Proteins bound to the gfp::lin-41 mRNA in UV-crosslinked Caenorhabditis elegans young adults

Young adult worms expressing a GFP-tagged LIN-41 were UV-crosslinked at 254 nm so that proteins became covalently attached to the RNAs they touched. The gfp::lin-41 transcript was then captured from whole-worm lysates with biotinylated DNA probes complementary to the gfp sequence. As a control, the same gfp probes were used on lysates of wild-type N2 worms, which carry no gfp transcript, so the control shows proteins that stick to probes and beads without a target. LIN-41 is a TRIM-NHL RNA-binding protein that regulates oocyte growth and meiotic maturation in the germline.

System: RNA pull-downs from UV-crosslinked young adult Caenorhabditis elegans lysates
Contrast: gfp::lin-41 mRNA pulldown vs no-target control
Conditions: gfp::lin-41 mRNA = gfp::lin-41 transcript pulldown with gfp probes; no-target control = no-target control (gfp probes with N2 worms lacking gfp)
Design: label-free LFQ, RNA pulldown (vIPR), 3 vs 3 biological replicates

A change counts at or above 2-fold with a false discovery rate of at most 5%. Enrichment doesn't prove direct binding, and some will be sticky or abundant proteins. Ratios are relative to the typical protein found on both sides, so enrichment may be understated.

Of 217 proteins compared, 15 were enriched.

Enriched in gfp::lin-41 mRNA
CSD domain-containing protein (cey-3): 17x; K Homology domain-containing protein (fubl-1): 16x; CSD domain-containing protein (cey-2): 14x; Protein LSM14 homolog car-1 (car-1): 7.7x; RRM domain-containing protein (rbm-3.2): 5.9x; Ras GTPase-activating protein-binding protein gtbp-1 (gtbp-1): 5.7x; ATP-dependent RNA helicase glh-1 (glh-1): 4.8x; RRM domain-containing protein (hrpr-1): 4.2x.
CSD domain-containing protein (cey-4): 3.1x; RRM domain-containing protein (sqd-1): 3x.

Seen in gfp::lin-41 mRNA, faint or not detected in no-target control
K Homology domain-containing protein (fubl-2): 3/3 replicates; Cytotoxic granule-associated RNA binding protein tiar-1 (tiar-1): 3/3 replicates; Female germline-specific tumor suppressor gld-1 (gld-1): 3/3 replicates; A-to-I RNA editing regulator adr-1 (adr-1): 3/3 replicates; Piwi domain-containing protein (csr-1): 3/3 replicates.

Nearly all enriched proteins are RNA-binding proteins of the germline, including the Y-box proteins CEY-2, CEY-3 and CEY-4, CAR-1, the P-granule helicase GLH-1 and the Argonaute CSR-1. Many of these, such as TIAR-1, also come down with other germline transcripts, so this list mixes common and transcript-specific binders.